== Toxoplasma gondii TGGT1_204530 – Microneme protein MIC11 ==

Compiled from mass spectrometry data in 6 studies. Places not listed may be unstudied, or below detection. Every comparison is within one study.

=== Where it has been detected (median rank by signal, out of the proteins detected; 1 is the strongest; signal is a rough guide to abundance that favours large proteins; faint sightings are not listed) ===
• cultured cells — no. 160 of 2600 (1 study)
• tachyzoites — no. 360 of 4400 (3 studies, 120 to 750)

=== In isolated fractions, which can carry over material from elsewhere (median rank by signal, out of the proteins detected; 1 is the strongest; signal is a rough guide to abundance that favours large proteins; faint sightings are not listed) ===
• tachyzoites, secreted proteins — no. 120 of 610 (1 study)
• tachyzoites, vesicle-depleted supernatant — no. 120 of 510 (1 study)

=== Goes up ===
• Toxoplasma gondii infection vs uninfected [cultured human cells]: quantified only in infected (n=6)